# srdh-1 – L-serine deaminase, Caenorhabditis elegans

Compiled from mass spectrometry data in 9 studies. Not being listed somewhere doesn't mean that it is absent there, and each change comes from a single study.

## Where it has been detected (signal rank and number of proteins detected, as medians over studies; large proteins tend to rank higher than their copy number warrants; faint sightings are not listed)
- whole animal; no. 1200 of 5000 (3 studies, 1200 to 2500)
- intestine; no. 1100 of 2100 (1 study)
- whole organism; no. 1800 of 5100 (3 studies, 1400 to 2100)

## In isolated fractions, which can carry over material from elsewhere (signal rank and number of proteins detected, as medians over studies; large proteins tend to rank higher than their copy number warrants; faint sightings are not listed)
- whole animal, insoluble fraction; no. 1200 of 3900 (1 study)

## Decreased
- day 6 vs day 0, wild type — insoluble protein aggregates from Caenorhabditis elegans — 2.8x (n=3)
- vhl-1(ok161) mutant vs wild type — young adult Caenorhabditis elegans worms — 3.4x (n=3)

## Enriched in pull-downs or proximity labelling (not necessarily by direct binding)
- TurboID::PRG-1 pull-down vs TurboID::PIE-1 3'UTR control — TurboID proximity-labelling pull-downs from adult Caenorhabditis elegans — 3x (n=3)
- TurboID::NPP-14 pull-down vs TurboID::PIE-1 3'UTR control — TurboID proximity-labelling pull-downs from adult Caenorhabditis elegans — 2.7x (n=3)